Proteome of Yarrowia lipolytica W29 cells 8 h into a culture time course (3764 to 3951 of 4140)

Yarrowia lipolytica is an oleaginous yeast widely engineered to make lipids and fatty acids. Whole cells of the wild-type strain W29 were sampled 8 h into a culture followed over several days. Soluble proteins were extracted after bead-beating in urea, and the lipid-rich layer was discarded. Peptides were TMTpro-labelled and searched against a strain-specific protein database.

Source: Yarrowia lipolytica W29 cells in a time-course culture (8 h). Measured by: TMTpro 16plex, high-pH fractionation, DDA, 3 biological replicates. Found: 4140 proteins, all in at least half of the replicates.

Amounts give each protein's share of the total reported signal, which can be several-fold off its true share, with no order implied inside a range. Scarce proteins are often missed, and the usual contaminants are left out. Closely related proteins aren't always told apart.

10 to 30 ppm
gene or accession	protein
ATG11	Note:Similar to ATG11 Autophagy-related protein 11 (Yarrowia lipolytica (strain CLIB 122 / E 150))
EAF6	Note:Similar to EAF6 Chromatin modification-related protein EAF6 (Yarrowia lipolytica (strain CLIB 122 / E 150))
FYV10	Note:Similar to FYV10 Protein FYV10 (Yarrowia lipolytica (strain CLIB 122 / E 150))
GCN5	Note:Similar to GCN5 Histone acetyltransferase GCN5 (Yarrowia lipolytica (strain CLIB 122 / E 150))
SSU72	Note:Similar to SSU72 RNA polymerase II subunit A C-terminal domain phosphatase SSU72 (Yarrowia lipolytica (strain CLIB 122 / E 150))
YALI_ATCC20460_A001230.1	Note:Similar to ELOC Elongin-C (Bos taurus)
YALI_ATCC20460_A002770.1	Note:Similar to TMS1 Membrane protein TMS1 (Saccharomyces cerevisiae (strain ATCC 204508 / S288c))
YALI_ATCC20460_A003910.1	Note:Protein of unknown function
YALI_ATCC20460_A004790.1	Note:Similar to SPC25 Probable kinetochore protein SPC25 (Yarrowia lipolytica (strain CLIB 122 / E 150))
YALI_ATCC20460_A006120.1	Note:Similar to SPBP8B7.23 Uncharacterized RING finger protein P8B7.23 (Schizosaccharomyces pombe (strain 972 / ATCC 24843))
YALI_ATCC20460_A006480.1	Note:Similar to Naaladl1 Aminopeptidase NAALADL1 (Rattus norvegicus)
YALI_ATCC20460_B002630.1	Note:Similar to HCS1 DNA polymerase alpha-associated DNA helicase A (Saccharomyces cerevisiae (strain ATCC 204508 / S288c))
YALI_ATCC20460_B003140.1	Note:Similar to YRB30 Ran-specific GTPase-activating protein 30 (Saccharomyces cerevisiae (strain ATCC 204508 / S288c))
YALI_ATCC20460_B003680.1	Note:Similar to PUT1 Proline dehydrogenase, mitochondrial (Saccharomyces cerevisiae (strain ATCC 204508 / S288c))
YALI_ATCC20460_B004130.1	Note:Similar to SPBC83.11 Putative transporter C83.11 (Schizosaccharomyces pombe (strain 972 / ATCC 24843))
YALI_ATCC20460_B004460.1	Note:Similar to rxt3 Transcriptional regulatory protein rxt3 (Schizosaccharomyces pombe (strain 972 / ATCC 24843))
YALI_ATCC20460_B005210.1	Note:Similar to ECM14 Inactive metallocarboxypeptidase ECM14 (Saccharomyces cerevisiae (strain ATCC 204508 / S288c))
YALI_ATCC20460_B007330.1	Note:Protein of unknown function
YALI_ATCC20460_B007790.1	Note:Similar to egt-2 Hercynylcysteine sulfoxide lyase (Neurospora crassa (strain ATCC 24698 / 74-OR23-1A / CBS 708.71 / DSM 1257 / FGSC 987))
YALI_ATCC20460_B009110.1	Note:Protein of unknown function
YALI_ATCC20460_B009280.1	Note:Similar to MSB3 GTPase-activating protein GYP3 (Saccharomyces cerevisiae (strain ATCC 204508 / S288c))
YALI_ATCC20460_C001570.1	Note:Similar to SPT20 Transcription factor SPT20 (Candida albicans (strain SC5314 / ATCC MYA-2876))
YALI_ATCC20460_C002180.1	Note:Similar to sgf73 SAGA-associated factor 73 (Schizosaccharomyces pombe (strain 972 / ATCC 24843))
YALI_ATCC20460_C002300.1	Note:Similar to EFM3 Protein-lysine N-methyltransferase EFM3 (Saccharomyces cerevisiae (strain ATCC 204508 / S288c))
YALI_ATCC20460_C002400.1	Note:Similar to CDC34 Ubiquitin-conjugating enzyme E2-34 kDa (Saccharomyces cerevisiae (strain ATCC 204508 / S288c))
YALI_ATCC20460_C002650.1	Note:Similar to DODA 4,5-DOPA dioxygenase extradiol (Beta vulgaris)
YALI_ATCC20460_C002760.1	Note:Similar to SPAC17C9.06 SAM50-like protein SPAC17C9.06 (Schizosaccharomyces pombe (strain 972 / ATCC 24843))
YALI_ATCC20460_C003340.1	Note:Similar to pac2 cAMP-independent regulatory protein pac2 (Schizosaccharomyces pombe (strain 972 / ATCC 24843))
YALI_ATCC20460_C003420.1	Note:Similar to yih1 Protein IMPACT homolog (Schizosaccharomyces pombe (strain 972 / ATCC 24843))
YALI_ATCC20460_C003460.1	Note:Protein of unknown function
YALI_ATCC20460_C004020.1	Note:Similar to alp6 Spindle pole body component alp6 (Schizosaccharomyces pombe (strain 972 / ATCC 24843))
YALI_ATCC20460_C006410.1	Note:Similar to YAK1 Dual specificity protein kinase YAK1 (Saccharomyces cerevisiae (strain ATCC 204508 / S288c))
YALI_ATCC20460_C006530.1	Note:Similar to GIT4 Glycerophosphocholine permease GIT4 (Candida albicans (strain SC5314 / ATCC MYA-2876))
YALI_ATCC20460_C007370.1	Note:Similar to dre4 Pre-mRNA-splicing factor dre4 (Schizosaccharomyces pombe (strain 972 / ATCC 24843))
YALI_ATCC20460_C007480.1	Note:Similar to YND1 Golgi apyrase (Saccharomyces cerevisiae (strain ATCC 204508 / S288c))
YALI_ATCC20460_C009290.1	Note:Protein of unknown function
YALI_ATCC20460_D000020.1	Note:Similar to araE Arabinose-proton symporter (Klebsiella oxytoca)
YALI_ATCC20460_D000070.1	Note:Protein of unknown function
YALI_ATCC20460_D003680.1	Note:Similar to sgkB Sphingosine kinase B (Dictyostelium discoideum)
YALI_ATCC20460_D003870.1	Note:Protein of unknown function
YALI_ATCC20460_D004740.1	Note:Protein of unknown function
YALI_ATCC20460_D005080.1	Note:Protein of unknown function
YALI_ATCC20460_D008630.1	Note:Similar to ulp2 Ubiquitin-like-specific protease 2 (Schizosaccharomyces pombe (strain 972 / ATCC 24843))
YALI_ATCC20460_D008890.1	Note:Protein of unknown function
YALI_ATCC20460_D009360.1	Note:Similar to Asp-Eoc51 Renin (Echis ocellatus)
YALI_ATCC20460_D010960.1	Note:Similar to PEX12 Peroxisome assembly protein 12 (Komagataella pastoris)
YALI_ATCC20460_D011250.1	Note:Similar to CDC40 Pre-mRNA-processing factor 17 (Homo sapiens)
YALI_ATCC20460_E000390.1	Note:Protein of unknown function
YALI_ATCC20460_E000510.1	Note:Similar to gmh3 Alpha-1,2-galactosyltransferase gmh3 (Schizosaccharomyces pombe (strain 972 / ATCC 24843))
YALI_ATCC20460_E000590.1	Note:Protein of unknown function
YALI_ATCC20460_E000820.1	Note:Similar to MTG1 Mitochondrial GTPase 1 (Saccharomyces cerevisiae (strain ATCC 204508 / S288c))
YALI_ATCC20460_E001460.1	Note:Protein of unknown function
YALI_ATCC20460_E001550.1	Note:Protein of unknown function
YALI_ATCC20460_E002040.1	Note:Protein of unknown function
YALI_ATCC20460_E004890.1	Note:Protein of unknown function
YALI_ATCC20460_E005470.1	Note:Similar to UMP1 Proteasome maturation factor UMP1 (Saccharomyces cerevisiae (strain ATCC 204508 / S288c))
YALI_ATCC20460_E006030.1	Note:Similar to TXNL4A Thioredoxin-like protein 4A (Homo sapiens)
YALI_ATCC20460_E006080.1	Note:Similar to abcA ABC multidrug transporter A-2 (Aspergillus fumigatus (strain ATCC MYA-4609 / CBS 101355 / FGSC A1100 / Af293))
YALI_ATCC20460_E006290.1	Note:Protein of unknown function
YALI_ATCC20460_E007020.1	Note:Protein of unknown function
YALI_ATCC20460_E007370.1	Note:Similar to POS5 NADH kinase POS5, mitochondrial (Saccharomyces cerevisiae (strain ATCC 204508 / S288c))
YALI_ATCC20460_E007940.1	Note:Similar to OPT2 Oligopeptide transporter 2 (Saccharomyces cerevisiae (strain ATCC 204508 / S288c))
YALI_ATCC20460_E008920.1	Note:Similar to SET9 Histone-lysine N-methyltransferase SET9 (Yarrowia lipolytica (strain CLIB 122 / E 150))
YALI_ATCC20460_E009090.1	Note:Protein of unknown function
YALI_ATCC20460_E009160.1	Note:Protein of unknown function
YALI_ATCC20460_E009290.1	Note:Similar to ATG16 Autophagy protein 16 (Yarrowia lipolytica (strain CLIB 122 / E 150))
YALI_ATCC20460_E009830.1	Note:Similar to ADF1 Adherence factor (Candida albicans (strain SC5314 / ATCC MYA-2876))
YALI_ATCC20460_E010490.1	Note:Similar to mrc1 Mediator of replication checkpoint protein 1 (Schizosaccharomyces pombe (strain 972 / ATCC 24843))
YALI_ATCC20460_E010990.1	Note:Similar to YBR220C Uncharacterized membrane protein YBR220C (Saccharomyces cerevisiae (strain ATCC 204508 / S288c))
YALI_ATCC20460_E012440.1	Note:Similar to LEA1 U2 small nuclear ribonucleoprotein A' (Yarrowia lipolytica (strain CLIB 122 / E 150))
YALI_ATCC20460_E012610.1	Note:Similar to PPZ1 Serine/threonine-protein phosphatase PP-Z1 (Saccharomyces cerevisiae (strain ATCC 204508 / S288c))
YALI_ATCC20460_E012920.1	Note:Protein of unknown function
YALI_ATCC20460_E013800.1	Note:Protein of unknown function
YALI_ATCC20460_E013930.1	Note:Protein of unknown function
YALI_ATCC20460_F000160.1	Note:Similar to SPAC4G8.08 Uncharacterized mitochondrial carrier C4G8.08 (Schizosaccharomyces pombe (strain 972 / ATCC 24843))
YALI_ATCC20460_F001330.1	Note:Similar to TSN Translin (Gallus gallus)
YALI_ATCC20460_F001350.1	Note:Similar to SET3 SET domain-containing protein 3 (Saccharomyces cerevisiae (strain ATCC 204508 / S288c))
YALI_ATCC20460_F003000.1	Note:Similar to FMT1 Methionyl-tRNA formyltransferase, mitochondrial (Saccharomyces cerevisiae (strain ATCC 204508 / S288c))
YALI_ATCC20460_F003090.1	Note:Similar to TPO1_2 Multidrug transporter TPO1_2 (Candida glabrata (strain ATCC 2001 / BCRC 20586 / JCM 3761 / NBRC 0622 / NRRL Y-65 / CBS 138))
YALI_ATCC20460_F003180.1	Note:Similar to SPCC550.07 Putative amidase C550.07 (Schizosaccharomyces pombe (strain 972 / ATCC 24843))
YALI_ATCC20460_F003780.1	Note:Similar to GUX1 UDP-glucuronate:xylan alpha-glucuronosyltransferase 1 (Arabidopsis thaliana)
YALI_ATCC20460_F003830.1	Note:Similar to BCK1 Serine/threonine-protein kinase BCK1/SLK1/SSP31 (Saccharomyces cerevisiae (strain ATCC 204508 / S288c))
YALI_ATCC20460_F004020.1	Note:Similar to rpc6 Probable DNA-directed RNA polymerase III subunit rpc6 (Schizosaccharomyces pombe (strain 972 / ATCC 24843))
YALI_ATCC20460_F005360.1	Note:Similar to SCS7 Ceramide very long chain fatty acid hydroxylase SCS7 (Saccharomyces cerevisiae (strain ATCC 204508 / S288c))
YALI_ATCC20460_F005920.1	Note:Similar to ppt-1 Palmitoyl-protein thioesterase 1 (Caenorhabditis elegans)
YALI_ATCC20460_F006040.1	Note:Similar to nudt21 Cleavage and polyadenylation specificity factor subunit 5 (Xenopus laevis)
YALI_ATCC20460_F006390.1	Note:Similar to NAT2 Putative N-terminal acetyltransferase 2 (Saccharomyces cerevisiae (strain ATCC 204508 / S288c))
YALI_ATCC20460_F007010.1	Note:Similar to MEP1 Ammonium transporter MEP1 (Saccharomyces cerevisiae (strain ATCC 204508 / S288c))
YALI_ATCC20460_F007150.1	Note:Protein of unknown function
YALI_ATCC20460_F007510.1	Note:Protein of unknown function
YALI_ATCC20460_F007940.1	Note:Protein of unknown function
YALI_ATCC20460_F008470.1	Note:Similar to atrD ABC multidrug transporter atrD (Emericella nidulans)
YALI_ATCC20460_F009190.1	Note:Similar to YALI0F21747g DNA damage-binding protein CMR1 (Yarrowia lipolytica (strain CLIB 122 / E 150))
YALI_ATCC20460_F011420.1	Note:Protein of unknown function
YALI_ATCC20460_F011680.1	Note:Protein of unknown function
YALI_ATCC20460_F011910.1	Note:Protein of unknown function
YALI_ATCC20460_F012040.1	Note:Protein of unknown function
YALI_ATCC20460_F012110.1	Note:Protein of unknown function

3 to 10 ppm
id	name
ATG15	Note:Similar to ATG15 Putative lipase ATG15 (Yarrowia lipolytica (strain CLIB 122 / E 150))
BMT2	Note:Similar to BMT2 25S rRNA (adenine(2142)-N(1))-methyltransferase (Saccharomyces cerevisiae (strain ATCC 204508 / S288c))
EFM5	Note:Similar to EFM5 Protein-lysine N-methyltransferase EFM5 (Saccharomyces cerevisiae (strain ATCC 204508 / S288c))
GRC3	Note:Similar to GRC3 Polynucleotide 5'-hydroxyl-kinase GRC3 (Yarrowia lipolytica (strain CLIB 122 / E 150))
LSM8	Note:Similar to LSM8 U6 snRNA-associated Sm-like protein LSm8 (Bos taurus)
MED6	Note:Similar to MED6 Mediator of RNA polymerase II transcription subunit 6 (Yarrowia lipolytica (strain CLIB 122 / E 150))
PEX17	Note:Similar to PEX17 Peroxisomal membrane protein PEX17 (Yarrowia lipolytica (strain CLIB 122 / E 150))
SRB2	Note:Similar to SRB2 Mediator of RNA polymerase II transcription subunit 20 (Yarrowia lipolytica (strain CLIB 122 / E 150))
TIM22	Note:Similar to TIM22 Mitochondrial import inner membrane translocase subunit TIM22 (Yarrowia lipolytica (strain CLIB 122 / E 150))
YALI_ATCC20460_A000380.1	Note:Similar to VPH2 Vacuolar ATPase assembly integral membrane protein VPH2 (Saccharomyces cerevisiae (strain ATCC 204508 / S288c))
YALI_ATCC20460_A005080.1	Note:Similar to AZF1 Transcription factor AZF1 (Saccharomyces cerevisiae (strain ATCC 204508 / S288c))
YALI_ATCC20460_A006000.1	Note:Similar to AGAP005250 Protein kintoun (Anopheles gambiae)
YALI_ATCC20460_A006410.1	Note:Protein of unknown function
YALI_ATCC20460_B002550.1	Note:Similar to CAALFM_C210720CA Probable magnesium transporter (Candida albicans (strain SC5314 / ATCC MYA-2876))
YALI_ATCC20460_B003870.1	Note:Similar to YBR096W Probable thioesterase YBR096W (Saccharomyces cerevisiae (strain ATCC 204508 / S288c))
YALI_ATCC20460_B004240.1	Note:Similar to immp2l Mitochondrial inner membrane protease subunit 2 (Danio rerio)
YALI_ATCC20460_B004280.1	Note:Protein of unknown function
YALI_ATCC20460_B004330.1	Note:Protein of unknown function
YALI_ATCC20460_B004450.1	Note:Protein of unknown function
YALI_ATCC20460_B005370.1	Note:Similar to prp31 Pre-mRNA-processing factor 31 (Schizosaccharomyces pombe (strain 972 / ATCC 24843))
YALI_ATCC20460_B005460.1	Note:Similar to SLH1 RQC trigger complex helicase SLH1 (Saccharomyces cerevisiae (strain ATCC 204508 / S288c))
YALI_ATCC20460_B006330.1	Note:Protein of unknown function
YALI_ATCC20460_B006980.1	Note:Similar to DAD3 DASH complex subunit DAD3 (Chaetomium thermophilum (strain DSM 1495 / CBS 144.50 / IMI 039719))
YALI_ATCC20460_B008640.1	Note:Similar to Large ribosomal subunit protein P1 (Penicillium crustosum)
YALI_ATCC20460_C000020.1	Note:Protein of unknown function
YALI_ATCC20460_C000500.1	Note:Protein of unknown function
YALI_ATCC20460_C001440.1	Note:Similar to aim22 Putative lipoate-protein ligase A (Schizosaccharomyces pombe (strain 972 / ATCC 24843))
YALI_ATCC20460_C002330.1	Note:Similar to klf1 Zinc finger protein klf1 (Schizosaccharomyces pombe (strain 972 / ATCC 24843))
YALI_ATCC20460_C002870.1	Note:Protein of unknown function
YALI_ATCC20460_C003360.1	Note:Similar to erd1 Protein ERD1 homolog 1 (Schizosaccharomyces pombe (strain 972 / ATCC 24843))
YALI_ATCC20460_C004040.1	Note:Similar to COX16 Cytochrome c oxidase assembly protein COX16, mitochondrial (Yarrowia lipolytica (strain CLIB 122 / E 150))
YALI_ATCC20460_C004340.1	Note:Similar to cut23 Anaphase-promoting complex subunit 8 (Schizosaccharomyces pombe (strain 972 / ATCC 24843))
YALI_ATCC20460_C005260.1	Note:Similar to tmp1 Thymidylate kinase (Schizosaccharomyces pombe (strain 972 / ATCC 24843))
YALI_ATCC20460_C007190.1	Note:Protein of unknown function
YALI_ATCC20460_C007680.1	Note:Protein of unknown function
YALI_ATCC20460_D001500.1	Note:Protein of unknown function
YALI_ATCC20460_D001630.1	Note:Protein of unknown function
YALI_ATCC20460_D001720.1	Note:Similar to KIN28 Serine/threonine-protein kinase KIN28 (Saccharomyces cerevisiae (strain ATCC 204508 / S288c))
YALI_ATCC20460_D003950.1	Note:Similar to taf13 Transcription initiation factor TFIID subunit 13 (Schizosaccharomyces pombe (strain 972 / ATCC 24843))
YALI_ATCC20460_D004510.1	Note:Similar to RRP42 Exosome complex component RRP42 (Saccharomyces cerevisiae (strain ATCC 204508 / S288c))
YALI_ATCC20460_D005100.1	Note:Similar to CTR86 Ataxin-10 homolog (Eremothecium gossypii (strain ATCC 10895 / CBS 109.51 / FGSC 9923 / NRRL Y-1056))
YALI_ATCC20460_D006100.1	Note:Protein of unknown function
YALI_ATCC20460_D006170.1	Note:Similar to RAD50 DNA repair protein RAD50 (Saccharomyces cerevisiae (strain ATCC 204508 / S288c))
YALI_ATCC20460_D006950.1	Note:Protein of unknown function
YALI_ATCC20460_D008760.1	Note:Protein of unknown function
YALI_ATCC20460_D008970.1	Note:Protein of unknown function
YALI_ATCC20460_D010070.1	Note:Protein of unknown function
YALI_ATCC20460_D010200.1	Note:Protein of unknown function
YALI_ATCC20460_D010260.1	Note:Similar to TVP23 Golgi apparatus membrane protein TVP23 (Yarrowia lipolytica (strain CLIB 122 / E 150))
YALI_ATCC20460_D011060.1	Note:Protein of unknown function
YALI_ATCC20460_E002380.1	Note:Similar to Actin-2 (Pneumocystis carinii)
YALI_ATCC20460_E002420.1	
YALI_ATCC20460_E002590.4	Note:Protein of unknown function
YALI_ATCC20460_E004850.1	Note:Protein of unknown function
YALI_ATCC20460_E006460.1	Note:Similar to SPAP27G11.12 Hid-1 family protein P27G11.12 (Schizosaccharomyces pombe (strain 972 / ATCC 24843))
YALI_ATCC20460_E007490.1	Note:Protein of unknown function
YALI_ATCC20460_E008060.1	Note:Similar to YCR061W Uncharacterized membrane protein YCR061W (Saccharomyces cerevisiae (strain ATCC 204508 / S288c))
YALI_ATCC20460_E008670.1	Note:Similar to SLD Delta 8-(E)-sphingolipid desaturase (Kluyveromyces lactis (strain ATCC 8585 / CBS 2359 / DSM 70799 / NBRC 1267 / NRRL Y-1140 / WM37))
YALI_ATCC20460_E008750.1	Note:Similar to TPK2 Thiamine pyrophosphokinase 2 (Oryza sativa subsp. japonica)
YALI_ATCC20460_E008990.1	Note:Protein of unknown function
YALI_ATCC20460_E010720.1	Note:Similar to hrf1 Protein transport protein yif1 (Schizosaccharomyces pombe (strain 972 / ATCC 24843))
YALI_ATCC20460_E010850.1	Note:Protein of unknown function
YALI_ATCC20460_E012210.1	Note:Protein of unknown function
YALI_ATCC20460_E012280.1	Note:Protein of unknown function
YALI_ATCC20460_E012330.1	Note:Similar to GUP1 Membrane-bound O-acyltransferase GUP1 (Candida tropicalis)
YALI_ATCC20460_F000660.1	Note:Similar to SPBC1683.13c Uncharacterized transcriptional regulatory protein C1683.13c (Schizosaccharomyces pombe (strain 972 / ATCC 24843))
YALI_ATCC20460_F001030.1	Note:Protein of unknown function
YALI_ATCC20460_F002150.1	Note:Protein of unknown function
YALI_ATCC20460_F002480.1	Note:Protein of unknown function
YALI_ATCC20460_F002730.1	Note:Similar to rtf2 Replication termination factor 2 (Schizosaccharomyces pombe (strain 972 / ATCC 24843))
YALI_ATCC20460_F004050.1	Note:Similar to snu23 U4/U6.U5 small nuclear ribonucleoprotein component snu23 (Schizosaccharomyces pombe (strain 972 / ATCC 24843))
YALI_ATCC20460_F004430.1	Note:Similar to mlo2 Protein mlo2 (Schizosaccharomyces pombe (strain 972 / ATCC 24843))
YALI_ATCC20460_F004640.1	Note:Similar to RME1 Zinc finger protein RME1 (Saccharomyces cerevisiae (strain ATCC 204508 / S288c))
YALI_ATCC20460_F005210.1	Note:Similar to CLPP2 ATP-dependent Clp protease proteolytic subunit 2, mitochondrial (Arabidopsis thaliana)
YALI_ATCC20460_F005820.1	Note:Similar to pic1 Inner centromere protein pic1 (Schizosaccharomyces pombe (strain 972 / ATCC 24843))
YALI_ATCC20460_F006050.1	Note:Similar to ADA2 Transcriptional adapter 2 (Candida albicans (strain SC5314 / ATCC MYA-2876))
YALI_ATCC20460_F006180.1	Note:Similar to RIM15 Serine/threonine-protein kinase RIM15 (Saccharomyces cerevisiae (strain ATCC 204508 / S288c))
YALI_ATCC20460_F006270.1	Note:Protein of unknown function
YALI_ATCC20460_F006470.1	Note:Similar to rhp51 DNA repair protein rhp51 (Schizosaccharomyces pombe (strain 972 / ATCC 24843))
YALI_ATCC20460_F006770.1	Note:Protein of unknown function
YALI_ATCC20460_F006880.1	Note:Similar to XBP1 Transcriptional repressor XBP1 (Saccharomyces cerevisiae (strain ATCC 204508 / S288c))
YALI_ATCC20460_F007080.1	Note:Similar to YALI0F17028g pH-response regulator protein palC (Yarrowia lipolytica (strain CLIB 122 / E 150))
YALI_ATCC20460_F008200.1	Note:Protein of unknown function
YALI_ATCC20460_F008500.1	Note:Similar to rrp46 Exosome complex component rrp46 (Schizosaccharomyces pombe (strain 972 / ATCC 24843))
YALI_ATCC20460_F009110.1	Note:Protein of unknown function
YALI_ATCC20460_F009230.1	Note:Similar to dri1 RNA-binding protein involved in heterochromatin assembly dri1 (Schizosaccharomyces pombe (strain 972 / ATCC 24843))
YALI_ATCC20460_F010130.1	Note:Protein of unknown function
YALI_ATCC20460_F010320.1	Note:Similar to DDB_G0284019 LMBR1 domain-containing protein 2 homolog A (Dictyostelium discoideum)
YALI_ATCC20460_F012630.1	Note:Protein of unknown function
YALI_ATCC20460_F013150.1	Note:Protein of unknown function